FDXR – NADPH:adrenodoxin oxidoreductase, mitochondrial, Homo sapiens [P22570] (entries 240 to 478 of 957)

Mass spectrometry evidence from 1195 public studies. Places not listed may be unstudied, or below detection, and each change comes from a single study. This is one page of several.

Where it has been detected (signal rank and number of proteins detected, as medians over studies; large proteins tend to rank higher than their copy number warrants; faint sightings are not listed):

- RH36 cells; #1100 of 4300 (1 study)
- bone marrow mesenchymal stromal cells; #1200 of 4800 (2 studies, 1200 to 1300)
- SGBS preadipocytes; #890 of 2600 (1 study)
- umbilical vein endothelial cells; #1300 of 5400 (5 studies, 840 to 1800)
- prostate tumor orthograft (Homo sapiens with Mus musculus); #960 of 3000 (1 study)
- NUGC-4 cells; #850 of 2300 (1 study)
- RMG-1 cells; #890 of 2500 (1 study)
- hippocampus; #1100 of 4200 (3 studies, 1100 to 1300)
- MEL202 R625G-DEG cells; #1600 of 7900 (1 study)
- PNT1A cells; #1300 of 5300 (1 study)
- dermal microvascular endothelial cells; #1500 of 6700 (2 studies, 950 to 2000)
- MCF-7 cells; #1300 of 5000 (27 studies, middle half 790 to 1700)
- epithelium overlying fibroblastic foci; #900 of 2500 (1 study)
- T47D cells; #1200 of 4300 (8 studies, middle half 940 to 1400)
- pancreatic cancer cell lines; #1100 of 3500 (1 study)
- OVCAR-3 cells; #1700 of 8700 (2 studies, 1600 to 1800)
- dermal fibroblasts; #1300 of 5300 (10 studies, middle half 1200 to 1700)
- ARPE-19 cells; #1500 of 6600 (2 studies, 780 to 2100)
- motor cortex; #1000 of 3000 (1 study)
- acute myeloid leukemia cells; #1200 of 4300 (1 study)
- dermal lymphatic endothelial cells; #1200 of 4600 (1 study)
- N/TERT keratinocytes; #1300 of 4700 (1 study)
- colon organoids; #1100 of 3300 (3 studies, 810 to 1900)
- olfactory mucosa; #1100 of 3300 (1 study)
- trophectoderm-like cells; #1700 of 8600 (1 study)
- prefrontal cortex; #1700 of 8500 (1 study)
- liver metastasis; #1600 of 7000 (1 study)
- limbal epithelial stem cells; #1200 of 4100 (1 study)
- hippocampal graft (Homo sapiens with Mus musculus); #1600 of 7600 (1 study)
- internal thoracic artery endothelial cells; #1000 of 3000 (1 study)
- H1299 cells; #1600 of 7300 (3 studies, 680 to 3100)
- LGG275 astrocytoma cells; #1400 of 5300 (1 study)
- colorectal adenoma; #1400 of 5200 (2 studies, 1100 to 1700)
- bone marrow mesenchymal progenitor cells; #1100 of 3500 (1 study)
- Ewing sarcoma xenograft tumors (Homo sapiens with Mus musculus); #1400 of 5600 (1 study)
- HUVEC-CS cells; #1500 of 5900 (1 study)
- KURAMOCHI cells; #1400 of 5100 (1 study)
- subcutaneous adipose tissue; #1300 of 4800 (2 studies, 330 to 2300)
- Caco-2 cells (Homo sapiens with Severe acute respiratory syndrome coronavirus 2); #1400 of 5100 (4 studies, 1000 to 2600)
- melanoma; #1600 of 7300 (3 studies, 1500 to 2300)
- mobilized peripheral blood CD34+ cells; #1700 of 8300 (1 study)
- CA1 region of hippocampus; #1400 of 5300 (1 study)
- SW1990 cells; #1600 of 7000 (1 study)
- peripheral blood AML blasts; #1400 of 5500 (1 study)
- HT-29 cells; #1700 of 7500 (5 studies, 1300 to 3000)
- aortic smooth muscle cells; #1400 of 5300 (1 study)
- kidney cortex; #1300 of 4600 (2 studies)
- A549 cells (Homo sapiens with Severe acute respiratory syndrome coronavirus 2); #1200 of 4100 (4 studies, 800 to 1300)
- SH-SY5Y cells; #1700 of 7300 (14 studies, middle half 1600 to 2100)
- OVCAR-8 cells; #1500 of 6300 (2 studies, 1400 to 1700)
- MDA-MB-468 cells; #1500 of 5600 (5 studies, 1200 to 1500)
- KM12L4a cells; #1500 of 5600 (1 study)
- iPSC-derived cardiac cells; #1600 of 6800 (1 study)
- thyroid gland; #1200 of 4000 (3 studies, 550 to 1600)
- peripheral blood leukemia cells; #1500 of 5600 (3 studies, 1400 to 2100)
- left ventricle; #1400 of 5000 (5 studies, 1200 to 2200)
- mesenchymal stem cells; #1400 of 4800 (4 studies, 1200 to 2300)
- A375R cells; #1500 of 5600 (1 study)
- SW480 cells; #1600 of 6700 (8 studies, middle half 1300 to 1800)
- HEK293 cells; #1500 of 6000 (45 studies, middle half 1100 to 2100)
- epidermal keratinocytes; #1200 of 3400 (2 studies, 530 to 1800)
- A431/CCKBR cells; #1200 of 3500 (1 study)
- paraganglioma; #1200 of 3500 (1 study)
- MCF10A cells; #1500 of 5600 (9 studies, middle half 1100 to 1800)
- A1847 cells; #1300 of 4400 (1 study)
- breast tumor; #1300 of 4400 (6 studies, 490 to 2100)
- MEG-01 cells; #1700 of 7300 (2 studies, 66 to 3400)
- H1944 cells; #1100 of 2700 (1 study)
- dental pulp stem cells; #1400 of 4400 (1 study)
- bronchial epithelial cells; #1400 of 4600 (2 studies, 690 to 2100)
- pancreatic stellate cells; #1100 of 2800 (2 studies, 790 to 1400)
- urinary bladder; #1100 of 3100 (2 studies, 220 to 2100)
- K029A cells; #1700 of 6600 (1 study)
- perirhinal cortex; #1400 of 4900 (1 study)
- CHME3 cells; #1300 of 3800 (1 study)
- SCC-25 cells; #1200 of 3300 (1 study)
- mammary epithelial and breast cancer cell lines; #1400 of 4300 (1 study)
- A549-ACE2 cells; #1600 of 5700 (3 studies, 1200 to 2300)
- thoracic aorta; #1700 of 6800 (1 study)
- AML cells; #1600 of 5800 (4 studies, 1300 to 3300)
- LS1034 cells; #1900 of 7900 (1 study)
- kidney; #1300 of 3900 (5 studies, 1100 to 1700)
- Flp-In T-REx 293 cells; #1900 of 8300 (1 study)
- D283 Med cells; #2100 of 9600 (1 study)
- BxPC-3 cells; #1200 of 3300 (3 studies, 1200 to 1300)
- ML-2 cells; #1600 of 5800 (1 study)
- Caco-2 cells; #1500 of 4900 (6 studies, 620 to 2500)
- sperm; #1500 of 4500 (6 studies, 1400 to 3200)
- 92-1 cells; #1200 of 2900 (1 study)
- entorhinal cortex; #1500 of 4800 (1 study)
- trigeminal ganglion; #1000 of 2300 (1 study)
- pluripotent stem cells; #1600 of 5600 (1 study)
- kidney tubules; #1500 of 5000 (1 study)
- substantia nigra; #1600 of 5000 (2 studies, 1400 to 1700)
- A549-ACE2 cells (Homo sapiens with Severe acute respiratory syndrome coronavirus 2); #1700 of 5700 (3 studies, 1200 to 2300)
- SK-BR-3 cells; #1500 of 4400 (2 studies, 1200 to 1700)
- heart left ventricle; #1600 of 5500 (3 studies, 1200 to 2000)
- glioblastoma cells; #1800 of 6800 (4 studies, 1400 to 2800)
- iPSC-derived endothelial cells; #1800 of 6700 (1 study)
- OCI-AML2 cells; #1600 of 5200 (2 studies, 1300 to 1900)
- HaCaT cells (Homo sapiens with Human alphaherpesvirus 1); #1700 of 5800 (1 study)
- DU145 cells; #1700 of 6200 (2 studies, 1400 to 2000)
- left ventricle myocardium; #1200 of 2700 (2 studies, 800 to 1500)
- cerebellum; #1400 of 3700 (5 studies, 880 to 1600)
- retinal pigment epithelium; #1900 of 7100 (1 study)
- brainstem; #1400 of 4000 (1 study)
- MDA-MB-435 cells; #1000 of 2000 (1 study)
- iPSC-derived myoblasts; #1700 of 5700 (1 study)
- LS174T cells; #1500 of 4700 (2 studies, 1200 to 1900)
- H441 cells; #2000 of 7600 (3 studies, 1400 to 2500)
- Hs 766T cells; #1200 of 2700 (1 study)
- keratinocytes; #1400 of 4100 (6 studies, 710 to 2300)
- metastatic pancreatic ductal adenocarcinoma tumor; #1900 of 7000 (1 study)
- oral squamous cell carcinoma; #1500 of 4600 (1 study)
- SU.86.86 cells; #2000 of 7900 (1 study)
- hESC-derived organoids; #1900 of 7200 (1 study)
- KM12SM cells; #1900 of 6700 (1 study)
- placental villi (Homo sapiens with Zika virus); #1300 of 3200 (1 study)
- SKM-1 cells; #1800 of 6000 (1 study)
- midbrain organoids; #1800 of 6300 (1 study)
- nasal mucosa; #1500 of 4000 (1 study)
- HD-MB03 cells; #1500 of 4300 (2 studies, 870 to 2200)
- esophageal epithelium; #1200 of 2500 (1 study)
- iPSC-derived microglia; #1600 of 4800 (4 studies, 1000 to 2000)
- NALM-6 cells; #2100 of 8100 (1 study)
- sputum; #1100 of 2200 (2 studies, 910 to 1300)
- Huh7 cells (Homo sapiens with Severe acute respiratory syndrome coronavirus 2); #1800 of 5900 (2 studies, 470 to 3100)
- CD34+ hematopoietic stem/progenitor cells; #1900 of 7000 (1 study)
- skin; #1400 of 3700 (7 studies, 760 to 1700)
- cardiac fibroblasts; #1300 of 3200 (2 studies, 1300 to 1400)
- frontal cortex; #1500 of 3900 (4 studies, 1000 to 1900)
- thrombus; #1100 of 2300 (1 study)
- cerebral organoids; #1800 of 5700 (8 studies, middle half 1400 to 2000)
- SW480 and SW620 cells; #1400 of 3700 (1 study)
- brainstem organoids; #1300 of 3000 (1 study)
- HAP1 cells; #2000 of 7100 (11 studies, middle half 1600 to 2300)
- OV81.2 cells; #2000 of 7200 (1 study)
- MelJuSo cells; #1700 of 5000 (2 studies, 1200 to 2100)
- dermis; #1200 of 2500 (2 studies, 1100 to 1200)
- premotor cortex; #1400 of 3700 (1 study)
- iPSC-derived neural cells; #2200 of 8300 (1 study)
- thyroid; #1100 of 1900 (1 study)
- lung tumor; #1600 of 4700 (5 studies, 1100 to 2600)
- alveolar type 2 epithelial cells; #1200 of 2600 (1 study)
- induced pluripotent stem cells; #2100 of 7300 (18 studies, middle half 1500 to 2800)
- cerebral cortex; #1800 of 5500 (5 studies, 1700 to 1800)
- MOLT-4 cells; #1800 of 5600 (2 studies, 1400 to 2200)
- CD8+ T cells; #1100 of 2100 (2 studies, 650 to 1600)
- Ramos cells; #1800 of 5500 (4 studies, 660 to 2800)
- BT-20 cells; #2200 of 8100 (1 study)
- iPSC-derived macrophages; #1700 of 4500 (4 studies, 1000 to 2200)
- HMEC-1 cells; #1400 of 3300 (1 study)
- 1321N1 cells; #2600 of 11000 (1 study)
- olfactory bulb; #1400 of 3000 (2 studies, 1100 to 1600)
- NUGC cells; #1200 of 2200 (1 study)
- foreskin fibroblasts; #1800 of 5100 (2 studies, 620 to 2900)
- placental villi; #1400 of 3200 (1 study)
- 22Rv1 cells; #1800 of 5100 (8 studies, middle half 1600 to 2100)
- CD4+ T cells; #2200 of 7700 (2 studies, 1900 to 2500)
- iPSC-derived podocytes; #1500 of 3400 (1 study)
- H292 cells; #1000 of 1700 (1 study)
- embryonic stem cells; #2100 of 7100 (6 studies, 1000 to 3400)
- prostate tumor xenograft; #970 of 1500 (1 study)
- pancreatic ductal adenocarcinoma xenograft (Homo sapiens with Mus musculus); #1300 of 2800 (1 study)
- iPSC-derived neuronal cells; #2200 of 7600 (1 study)
- GP2d cells; #2000 of 6200 (1 study)
- Purkinje cells; #1500 of 3400 (1 study)
- skin fibroblasts; #1600 of 3900 (8 studies, middle half 1400 to 1800)
- SK-MEL-28 cells; #2100 of 7000 (2 studies, 1900 to 2300)
- SEM cells; #2300 of 8100 (1 study)
- OE33 cells; #1700 of 4600 (2 studies, 1500 to 1900)
- cervical squamous cell carcinoma cells; #2000 of 6300 (1 study)
- naive pluripotent stem cells; #1700 of 4300 (1 study)
- iPSC-derived cardiomyocyte differentiation culture; #1700 of 4400 (1 study)
- iPSC-derived neural stem cells (Homo sapiens with Zika virus); #990 of 1500 (1 study)
- pancreatic tumor; #2300 of 8200 (2 studies, 2000 to 2700)
- aortic valve; #1600 of 3800 (1 study)
- RPMI-8226 cells; #2000 of 6200 (2 studies, 1700 to 2400)
- Hep3B2.1-7 cells; #2100 of 6600 (1 study)
- cortical neurons; #1200 of 2200 (1 study)
- BeWo b30 cells; #1600 of 4000 (1 study)
- iPSC-derived neurons; #2200 of 6900 (5 studies, 960 to 3500)
- KBM-7 cells; #2300 of 7500 (1 study)
- neuroepithelial stem cells; #1500 of 3200 (1 study)
- Capan-2 cells; #1600 of 3600 (2 studies, 1500 to 1600)
- pluripotent stem cell-derived neurons; #1700 of 4100 (1 study)
- A375 cells; #2000 of 6000 (13 studies, middle half 1600 to 2500)
- Tig120 fibroblasts; #1500 of 3500 (1 study)
- luminal progenitor cells; #2000 of 5800 (1 study)
- middle temporal gyrus; #1500 of 3200 (1 study)
- 293T cells; #2300 of 7600 (1 study)
- glioblastoma tumor; #1500 of 3100 (1 study)
- 293T cells (Homo sapiens with Severe acute respiratory syndrome coronavirus 2); #2300 of 7600 (1 study)
- neural stem cell spheroids; #1400 of 2600 (1 study)
- breast; #2100 of 6600 (2 studies, 1200 to 3000)
- MCF7 and T47D cells; #2300 of 7400 (1 study)
- intermediate monocytes; #1700 of 4100 (1 study)
- iPSC-derived neural stem cells (Homo sapiens with Dengue virus); #1000 of 1500 (1 study)
- colorectal tumor; #1700 of 4000 (5 studies, 1400 to 2700)
- iPSC-derived neural stem cells; #1000 of 1500 (1 study)
- EOL-1 cells; #2000 of 5900 (1 study)
- white matter; #1600 of 3600 (3 studies, 1500 to 2400)
- PSN1 cells; #2500 of 8900 (1 study)
- Ewing sarcoma cells; #2300 of 7300 (1 study)
- OMM2.3 cells; #1500 of 3300 (1 study)
- RCC4 cells; #2100 of 6300 (1 study)
- SET-2 cells; #2000 of 5900 (1 study)
- microglia; #2300 of 7200 (1 study)
- pericytes; #2200 of 6500 (1 study)
- HPAF-II cells; #1400 of 2700 (3 studies, 1100 to 1900)
- fibroblasts (Homo sapiens with human cytomegalovirus); #2200 of 6600 (1 study)
- HFFF-TERT fibroblasts (Homo sapiens with Human betaherpesvirus 5); #2300 of 7000 (2 studies, 1400 to 3100)
- WI-38 cells; #1400 of 2500 (1 study)
- myotubes; #1600 of 3700 (2 studies, 1100 to 2200)
- colon; #1800 of 4400 (7 studies, 670 to 2200)
- bronchial epithelial cells (Homo sapiens with Severe acute respiratory syndrome coronavirus 2); #2000 of 5400 (1 study)
- sensorimotor cortex; #1500 of 3200 (1 study)
- Caki-1 cells; #1300 of 2300 (2 studies, 560 to 2100)
- adipocytes; #1700 of 3700 (2 studies, 1100 to 2300)
- Panc-1 cells; #2300 of 7200 (4 studies, 520 to 4000)
- heart; #1800 of 4200 (3 studies, 1500 to 1900)
- HCC1937 cells; #1800 of 4100 (1 study)
- NBL-S cells; #1700 of 3900 (1 study)
- T-REx-293 cells; #2300 of 7100 (2 studies, 2100 to 2500)
- amniotic fluid cells; #1400 of 2700 (1 study)
- pancreatic islets; #1900 of 4700 (3 studies, 1300 to 2000)
- HEK293T cells; #2100 of 5600 (36 studies, middle half 1600 to 2900)
- chronic lymphocytic leukemia cells; #1700 of 3800 (3 studies, 1600 to 2400)
- iPSC-derived midbrain dopaminergic neurons; #2300 of 6800 (2 studies, 1600 to 3000)
- JJN-3 cells; #2500 of 8400 (1 study)
- ChiPS4 cells; #1700 of 3900 (1 study)
- WaGa cells (Homo sapiens with Merkel cell polyomavirus); #1800 of 4200 (1 study)
- 1411H cells; #1300 of 2100 (1 study)
- MM6 cells; #2100 of 5900 (1 study)
- HFFF2 cells (Homo sapiens with Human betaherpesvirus 5); #2300 of 6800 (1 study)
- OECM-1 cells; #2300 of 6700 (1 study)
- pancreatic stroma; #2000 of 5300 (1 study)
- IMR-90 cells; #2400 of 7500 (1 study)
- right ventricle myocardium; #1400 of 2600 (1 study)